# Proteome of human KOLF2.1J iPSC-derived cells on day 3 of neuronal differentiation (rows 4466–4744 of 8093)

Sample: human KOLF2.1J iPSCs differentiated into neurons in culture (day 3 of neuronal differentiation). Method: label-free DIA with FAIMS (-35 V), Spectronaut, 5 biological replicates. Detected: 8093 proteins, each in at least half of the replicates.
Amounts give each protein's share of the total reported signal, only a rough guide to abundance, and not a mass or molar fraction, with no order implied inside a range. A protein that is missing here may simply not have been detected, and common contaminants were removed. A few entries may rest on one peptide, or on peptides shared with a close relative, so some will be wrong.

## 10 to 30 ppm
Gene,Protein id
ABCC11,Q96J66
ABI2,Q9NYB9
ACOT2,P49753
ACTR6,Q9GZN1
ADA,P00813
ADAM9,Q13443
ADSS1,Q8N142
AGAP3,Q96P47
ALKBH6,Q3KRA9
ALS2,Q96Q42
AMMECR1L,Q6DCA0
AMT,P48728
ANGPTL2,Q9UKU9
AP3M2,P53677
AP4B1,Q9Y6B7
AP4M1,O00189
ARHGAP12,Q8IWW6
ARL8A,Q96BM9
ARV1,Q9H2C2
ASCC1,A0A5F9ZH79
ATG5,Q9H1Y0
ATXN3,A0A0A0MS38
BAZ2B,Q9UIF8
BCAP31,P51572
BIRC2,Q13490
BIVM-ERCC5,R4GMW8
BTF3L4,Q96K17
C6orf47,O95873
CAAP1,Q9H8G2
CARMIL1,Q5VZK9
CCDC85C,A6NKD9
CCNL2,Q96S94
CCNYL1,Q8N7R7
CDCA5,Q96FF9
CDK12,Q9NYV4
CDK16,Q00536
CENPP,Q6IPU0
CEP192,Q8TEP8
CEP78,Q5JTW2
CEP97,Q8IW35
CHST14,Q8NCH0
CLCN3,P51790
CLDN12,P56749
CLP1,Q92989
CNNM4,Q6P4Q7
COG3,Q96JB2
COG7,P83436
COX5A,P20674
CRABP2,P29373
CWF19L1,Q69YN2
CXXC4,J9JIF5
CXXC5,D6R966
CYP2S1,Q96SQ9
DENND5A,Q6IQ26
DHTKD1,Q96HY7
DLG4,P78352
DNAJC1,Q96KC8
DNAJC16,Q9Y2G8
DSG2,Q14126
DVL1,O14640
EDRF1,Q3B7T1
EHBP1,Q8NDI1
ELFN1,P0C7U0
EMC8,O43402
ERCC6,Q03468
F8A1,P23610
FAM114A2,Q9NRY5
FAM118B,Q9BPY3
FAM171A2,A8MVW0
FASTKD5,Q7L8L6
FBLN1,P23142
FBXL12,Q9NXK8
FBXO28,Q9NVF7
FBXO42,Q6P3S6
FBXW8,Q8N3Y1
FLRT2,O43155
FLT1,P17948
FN1,P02751
FOXK2,Q01167
FYN,P06241
GALE,Q14376
GALNT10,Q86SR1
GARRE1,O15063
GBA2,Q9HCG7
GID8,Q9NWU2
GK,P32189
GLI3,P10071
GMEB2,Q9UKD1
GNG4,P50150
GOLGA4,Q13439
GOLGB1,Q14789
GPATCH1,Q9BRR8
GRAMD1A,Q96CP6
GRPEL2,Q8TAA5
HECTD3,Q5T447
HERC4,Q5GLZ8
HEYL,Q9NQ87
HMGN5,P82970
HMOX1,P09601
HSF1,Q00613
HSPBP1,Q9NZL4
IAH1,Q2TAA2
ISOC2,Q96AB3
ITGA6,P23229
ITGA9,Q13797
JAGN1,Q8N5M9
JMJD7,P0C870
JUND,P17535
KANSL1,Q7Z3B3
KAT6A,Q92794
KCMF1,Q9P0J7
KIF13A,Q9H1H9
KIF14,Q15058
KNSTRN,Q9Y448
KRAS,P01116
LDLR,P01130
LONP2,Q86WA8
LRIG1,Q96JA1
LSM6,P62312
MAP6,Q96JE9
MAPK9,P45984
MB21D2,Q8IYB1
MBTPS2,O43462
MCU,Q8NE86
MED13,Q9UHV7
MED13L,Q71F56
MED26,O95402
MEF2C,Q06413
MEX3C,Q5U5Q3
MEX3D,S4R446
MKLN1,Q9UL63
MLYCD,O95822
MMAB,Q96EY8
MOCS1,Q9NZB8
MPC2,O95563
MRPL2,Q5T653
MTCL3,Q5TF21
N4BP2,Q86UW6
NCKIPSD,Q9NZQ3
NDUFAF1,Q9Y375
NDUFAF6,Q330K2
NDUFAF7,Q7L592
NDUFB5,O43674
NDUFS8,O00217
NECTIN2,Q92692
NEDD8-MDP1,E9PL57
NEU1,Q99519
NFRKB,Q6P4R8
NISCH,Q9Y2I1
NKAP,Q8N5F7
NKTR,P30414
NLGN2,Q8NFZ4
NMNAT1,Q9HAN9
NOL8,Q76FK4
NRBP1,Q9UHY1
NSMCE3,Q96MG7
OBSL1,O75147
OLFML2B,Q68BL8
P4HA1,P13674
PAFAH1B2,P68402
PBDC1,Q9BVG4
PCDHGA11/PCDHGA10,Q9Y5H2
PCOLCE2,Q9UKZ9
PDCD7,Q8N8D1
PHF20L1,A8MW92
PI4K2B,Q8TCG2
PIH1D1,Q9NWS0
PIN4,Q9Y237
PITPNC1,Q9UKF7
PJA2,O43164
PLEKHA6,A0A1B0GUN5
PML,P29590
PNISR,Q8TF01
POLR3C,Q9BUI4
POM121,Q96HA1
PPP1R3F,Q6ZSY5
PPP1R9B,Q96SB3
PRIM1,F8VNY2
PTCD2,Q8WV60
PTGR2,Q8N8N7
PTGR3,Q8N4Q0
PTGS1,P23219
PTTG1/PTTG2,O95997
PUDP,Q08623
PYCR3,Q53H96
QPCTL,Q9NXS2
RAB10,P61026
RAB28,P51157
RAB3A,P20336
RACGAP1,Q9H0H5
RALBP1,Q15311
RASAL2,Q9UJF2
RDH14,Q9HBH5
RFX5,P48382
RIOK3,O14730
RIT1,Q92963
RLF,Q13129
RNF220,Q5VTB9
RNF34,Q969K3
ROR1,Q01973
RPS6KA3,P51812
RRAGA,Q7L523
RRP36,Q96EU6
RSRC2,Q7L4I2
RXRB,P28702
SAMD1,Q6SPF0
SAMD4B,Q5PRF9
SCARF2,Q96GP6
SELENBP1,Q13228
SEMA6A,Q9H2E6
SENP6,Q9GZR1
SEPTIN10,Q9P0V9
SETX,Q7Z333
SFXN2,Q96NB2
SHTN1,A0MZ66
SLA2,Q9H6Q3
SLC25A25,Q6KCM7
SLC38A10,Q9HBR0
SLCO3A1,Q9UIG8
SPAST,Q9UBP0
SPEN,Q96T58
STMN3,Q9NZ72
STX5,Q13190
STXBP5L,Q9Y2K9
SUPT3H,O75486
SYT1,P21579
TADA1,Q96BN2
TAF1C,Q15572
TAF6L,Q9Y6J9
TAGLN2,P37802
TAOK2,Q9UL54
TASOR2,Q5VWN6
TBCK,Q8TEA7
TBRG4,Q969Z0
THADA,Q6YHU6
TMEFF1,Q8IYR6
TMEM147,Q9BVK8
TMEM259,Q4ZIN3
TMEM65,Q6PI78
TMOD2,Q9NZR1
TOR1AIP2,Q8NFQ8
TRAPPC13,A5PLN9
TRIM46,Q7Z4K8
TTC14,Q96N46
TTC33,Q6PID6
TTC9C,Q8N5M4
TTF1,Q15361
TTI2,Q6NXR4
TUBGCP6,Q96RT7
TXLNG,Q9NUQ3
TXNDC15,Q96J42
TYW1B/TYW1,Q6NUM6
UBE2F,Q969M7
UBR3,Q6ZT12
UCKL1,Q9NWZ5
ULK1,O75385
UQCRH,P07919
USF1,P22415
USP34,Q70CQ2
VPS13C,Q709C8
VRTN,Q9H8Y1
WASL,O00401
WDFY3,Q8IZQ1
WDR13,Q9H1Z4
WDR45B,Q5MNZ6
WEE1,P30291
WNK3,Q9BYP7
YAF2,Q8IY57
YRDC,Q86U90
ZBTB33,Q86T24
ZC3H18,Q86VM9
ZDHHC5,Q9C0B5
ZFP64,Q9NTW7
ZMYND11,Q15326
ZNF48,Q96MX3
ZNF551,Q7Z340
ZNF644,Q9H582
ZNF691,Q5VV52
ZNG1B/ZNG1A,Q8IUF1